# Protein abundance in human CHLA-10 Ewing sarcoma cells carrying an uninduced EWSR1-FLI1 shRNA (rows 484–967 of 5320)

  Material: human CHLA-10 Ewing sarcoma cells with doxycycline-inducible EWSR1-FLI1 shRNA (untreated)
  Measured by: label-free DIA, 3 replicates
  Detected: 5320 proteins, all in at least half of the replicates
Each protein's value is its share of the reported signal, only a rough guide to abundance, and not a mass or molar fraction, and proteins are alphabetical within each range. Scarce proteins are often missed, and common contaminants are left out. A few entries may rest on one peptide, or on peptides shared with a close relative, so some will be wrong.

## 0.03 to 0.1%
Gene	Accession
ABCE1	P61221
ACAT1	P24752
ACIN1	Q9UKV3
AKAP12	Q02952
ALDH18A1	P54886
AP2B1	P63010
API5	Q9BZZ5
ARHGAP17	Q68EM7
ATP1A1	P05023
ATP6V1A	P38606
ATP6V1B2	P21281
ATXN10	Q9UBB4
BLTP3A	Q6BDS2
BUB3	O43684
CACYBP	Q9HB71
CBR1	P16152
CBX5	P45973
CIRBP	Q14011
CNN3	Q15417
COG6	Q9Y2V7
COL2A1	P02458
COX4I1	P13073
CRKL	P46109
CTNNB1	P35222
CYRIB	Q9NUQ9
DAZAP1	Q96EP5
DDOST	P39656
DDX39A	O00148
DYNC2H1	Q8NCM8
EIF2S2	P20042
EIF3D	O15371
EIF3G	O75821
EIF3I	Q13347
EIF4B	P23588
ENPP1	P22413
EPB41	P11171
EWSR1	Q01844
FARSA	Q9Y285
FDPS	P14324
G3BP1	Q13283
G6PD	P11413
GSTO1	P78417
H3C1	P68431
HADH	Q16836
HADHB	P55084
HAT1	O14929
HCFC1	P51610
HDAC2	Q92769
HDLBP	Q00341
HIP1R	O75146
HNRNPAB	Q99729
HP1BP3	Q5SSJ5
HYOU1	Q9Y4L1
IMPDH2	P12268
KIF5B	P33176
LANCL1	O43813
LASP1	Q14847
LRRK2	Q5S007
LUC7L2	Q9Y383
MACROH2A1	O75367
MAP1B	P46821
MSH2	P43246
MSH6	P52701
MT-CO2	P00403
MTA2	O94776
MTAP	Q13126
MTDH	Q86UE4
NAA15	Q9BXJ9
NAXE	Q8NCW5
NCBP1	Q09161
NDUFA12	Q9UI09
NOP2	P46087
NPEPPS	P55786
NUDC	Q9Y266
OTUD6B	Q8N6M0
PCM1	Q15154
PDHB	P11177
PFKL	P17858
PGM1	P36871
PKP1	Q13835
PLD3	Q8IV08
PPIB	P23284
PREX1	Q8TCU6
PRKCB	P05771
PRMT1	Q99873
PSIP1	O75475
PSMA5	P28066
PSMB4	P28070
PSMC1	P62191
PSMC5	P62195
PSMD13	Q9UNM6
PSMD8	P48556
PSPC1	Q8WXF1
RAB7A	P51149
RALGPS2	Q86X27
RBBP7	Q16576
RBM12	Q9NTZ6
RBM14	Q96PK6
RBM8A	Q9Y5S9
RIPOR1	Q6ZS17
RO60	P10155
RPL13A	P40429
RPL31	P62899
RPRD2	Q5VT52
RPS10	P46783
RRM1	P23921
RTCB	Q9Y3I0
SAFB	Q15424
SARS1	P49591
SCYL2	Q6P3W7
SEC22B	O75396
SEPTIN9	Q9UHD8
SF1	Q15637
SF3A1	Q15459
SLC25A4	P12235
SLC25A5	P05141
SNRNP70	P08621
SNRPA	P09012
SNRPE	P62304
SNX5	Q9Y5X3
SRSF3	P84103
SRSF7	Q16629
SSBP1	Q04837
STAU1	O95793
SUPT5H	O00267
TALDO1	P37837
TARS1	P26639
THOP1	P52888
TPM4	P67936
TRA2B	P62995
TRAPPC12	Q8WVT3
TUBB2B	Q9BVA1
TXNRD1	Q16881
UBE2N	P61088
UCHL1	P09936
UGGT1	Q9NYU2
UPF1	Q92900
USO1	O60763
USP14	P54578
VPS35	Q96QK1
XPO5	Q9HAV4
XPO7	Q9UIA9

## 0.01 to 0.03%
Gene	Accession
AASS	Q9UDR5
ACAA2	P42765
ACAT2	Q9BWD1
ACBD3	Q9H3P7
ACTN1	P12814
ACTR1A	P61163
ADSS2	P30520
AFDN	P55196
AGL	P35573
AHSA1	O95433
AIMP1	Q12904
AK3	Q9UIJ7
AKAP9	Q99996
ALDH2	P05091
ALDH3A2	P51648
ALDH4A1	P30038
ALDOC	P09972
ALPL	P05186
AMPD2	Q01433
ANP32A	P39687
AP1B1	Q10567
AP2A2	O94973
AP2M1	Q96CW1
APMAP	Q9HDC9
APOE	P02649
APOOL	Q6UXV4
ARCN1	P48444
ARF4	P18085
ARFGAP2	Q8N6H7
ARHGEF1	Q92888
ARHGEF2	Q92974
ARPC2	O15144
ARPC4	P59998
ARSA	P15289
ATM	Q13315
ATP5F1C	P36542
ATP5PO	P48047
BAG6	P46379
BAZ1B	Q9UIG0
BBS9	Q3SYG4
BCAP31	P51572
BCLAF1	Q9NYF8
BLOC1S6	Q9UL45
BPNT1	O95861
BTF3	P20290
BZW1	Q7L1Q6
BZW2	Q9Y6E2
CAMSAP2	Q08AD1
CAPN1	P07384
CAPRIN1	Q14444
CAPZA2	P47755
CARS1	P49589
CBR3	O75828
CBX3	Q13185
CCAR1	Q8IX12
CDC37	Q16543
CDC42	P60953
CDC5L	Q99459
CDK1	P06493
CEP135	Q66GS9
CES4A	Q5XG92
CHD3	Q12873
CHD4	Q14839
CHORDC1	Q9UHD1
CKAP5	Q14008
CNOT1	A5YKK6
COL14A1	Q05707
COMT	P21964
CORO1C	Q9ULV4
CPNE3	O75131
CPSF1	Q10570
CPSF6	Q16630
CRMP1	Q14194
CSRP1	P21291
CTNNA1	P35221
CTNND1	O60716
CTSB	P07858
CYB5R3	P00387
CYC1	P08574
CYCS	P99999
CYRIA	Q9H0Q0
DBNL	Q9UJU6
DBR1	Q9UK59
DCTN1	Q14203
DCTN2	Q13561
DDX23	Q9BUQ8
DDX3X	O00571
DDX46	Q7L014
DEK	P35659
DHX16	O60231
DHX30	Q7L2E3
DIS3	Q9Y2L1
DKC1	O60832
DLD	P09622
DLST	P36957
DNAJA1	P31689
DNMT1	P26358
DOCK5	Q9H7D0
DPP3	Q9NY33
DPYSL4	O14531
DSTN	P60981
DYNC1I2	Q13409
DYNC1LI1	Q9Y6G9
DYNLL1	P63167
ECH1	Q13011
ECHS1	P30084
ECPAS	Q5VYK3
EEA1	Q15075
EFNB1	P98172
EIF3E	P60228
EIF3F	O00303
EIF3L	Q9Y262
EIF4G2	P78344
EIF5B	O60841
EIF6	P56537
ELP1	O95163
EMC1	Q8N766
ERP44	Q9BS26
ETF1	P62495
ETFA	P13804
FAU	P62861
FCF1	Q9Y324
FEN1	P39748
FNBP1	Q96RU3
FUBP3	Q96I24
FYN	P06241
GET3	O43681
GFPT1	Q06210
GLOD4	Q9HC38
GLRX3	O76003
GNA13	Q14344
GNAI2	P04899
GNAI3	P08754
GNB2	P62879
GSTM2	P28161
H3C15	Q71DI3
HOXC10	Q9NYD6
HSPA2	P54652
IGF2BP3	O00425
IMPDH1	P20839
INTS15	Q96N11
IPO4	Q8TEX9
IPO9	Q96P70
KATNAL2	Q8IYT4
KPNA2	P52292
KPNA4	O00629
KYAT3	Q6YP21
LAP3	P28838
LARP1	Q6PKG0
LBR	Q14739
LETM1	O95202
LIMA1	Q9UHB6
LMAN1	P49257
LMAN2	Q12907
LRP1	Q07954
LRRC59	Q96AG4
MACF1	Q9UPN3
MAP1A	P78559
MAPK1	P28482
MAPT	P10636
MAT2B	Q9NZL9
MDN1	Q9NU22
MGST3	O14880
MKI67	P46013
MMS22L	Q6ZRQ5
MMUT	P22033
MOV10	Q9HCE1
MTHFD1L	Q6UB35
MYBBP1A	Q9BQG0
MYO1C	O00159
NAE1	Q13564
NAMPT	P43490
NAP1L4	Q99733
NDUFS1	P28331
NME1	P15531
NNT	Q13423
NPLOC4	Q8TAT6
NSF	P46459
NSUN2	Q08J23
NUCKS1	Q9H1E3
NUDT21	O43809
NUP133	Q8WUM0
NUP155	O75694
NUP205	Q92621
NUP93	Q8N1F7
NUSAP1	Q9BXS6
OGA	O60502
OGDH	Q02218
OTUB1	Q96FW1
OTUD4	Q01804
PAFAH1B1	P43034
PAK2	Q13177
PAPSS1	O43252
PCDHGC4	Q9Y5F7
PCMT1	P22061
PDCD11	Q14690
PDHA1	P08559
PFAS	O15067
PFKM	P08237
PGRMC1	O00264
PIN1	Q13526
PITPNB	P48739
PKP4	Q99569
PLAA	Q9Y263
PLOD3	O60568
PMVK	Q15126
POR	P16435
PPA2	Q9H2U2
PPHLN1	Q8NEY8
PPIP5K2	O43314
PPM1G	O15355
PPP1R8	Q12972
PPP5C	P53041
PRCP	P42785
PRDX4	Q13162
PRDX5	P30044
PREP	P48147
PRMT5	O14744
PRPF6	O94906
PRRC2A	P48634
PRRC2C	Q9Y520
PSMA3	P25788
PSMA4	P25789
PSMA7	O14818
PSMB2	P49721
PSMB3	P49720
PSMB5	P28074
PSMD11	O00231
PSMD12	O00232
PSMD4	P55036
PSMD6	Q15008
PSME1	Q06323
PSME2	Q9UL46
PTK7	Q13308
PTMS	P20962
RAB14	P61106
RAB2A	P61019
RALY	Q9UKM9
RANBP3	Q9H6Z4
RANGAP1	P46060
RBM25	P49756
RBM3	P98179
RBM39	Q14498
RBP1	P09455
RCC1	P18754
REM1	O75628
RNPS1	Q15287
RPAP3	Q9H6T3
RPL21	P46778
RPL24	P83731
RPL28	P46779
RPL29	P47914
RPL32	P62910
RPL35	P42766
RPL35A	P18077
RPL36	Q9Y3U8
RPL38	P63173
RPLP0	P05388
RPLP2	P05387
RPS20	P60866
RPS24	P62847
RRP12	Q5JTH9
RSL1D1	O76021
RTRAF	Q9Y224
SAC3D1	A6NKF1
SAMD9	Q5K651
SART3	Q15020
SCAMP3	O14828
SDCBP	O00560
SDHA	P31040
SEC24C	P53992
SEC31A	O94979
SEL1L	Q9UBV2
SEMG1	P04279
SEPHS1	P49903
SEPTIN6	Q14141
SERPINH1	P50454
SF3A3	Q12874
SH3GL1	Q99961
SKP1	P63208
SLC25A24	Q6NUK1
SLC25A6	P12236
SMARCC1	Q92922
SMC2	O95347
SMC4	Q9NTJ3
SMS	P52788
SNRNP40	Q96DI7
SNRPA1	P09661
SNRPD1	P62314
SON	P18583
SRP14	P37108
SSR1	P43307
STAT3	P40763
STMN1	P16949
SUGP2	Q8IX01
SUPT6H	Q7KZ85
SURF4	O15260
SYNE1	Q8NF91
SYPL1	Q16563
TBCB	Q99426
TCOF1	Q13428
TFG	Q92734
TFRC	P02786
TIMM44	O43615
TMED10	P49755
TMPO	P42166
TNKS1BP1	Q9C0C2
TNPO3	Q9Y5L0
TOMM22	Q9NS69
TOMM40	O96008
TOMM70	O94826
TOP1	P11387
TOP2A	P11388
TOP2B	Q02880
TP53BP1	Q12888
TRA2A	Q13595
TRAM1	Q15629
TRIP6	Q15654
TSN	Q15631
TTN	Q8WZ42
TUBAL3	A6NHL2
TUBB4B	P68371
TXNL1	O43396
U2SURP	O15042
UAP1	Q16222
UBAP2L	Q14157
UBE2I	P63279
UBE2M	P61081
UBTF	P17480
UHRF1	Q96T88
USP7	Q93009
UTRN	P46939
VASP	P50552
VAT1	Q99536
VCL	P18206
WAPL	Q7Z5K2
WARS1	P23381
XPOT	O43592
XRN2	Q9H0D6
YME1L1	Q96TA2
ZMYND8	Q9ULU4
ZNF326	Q5BKZ1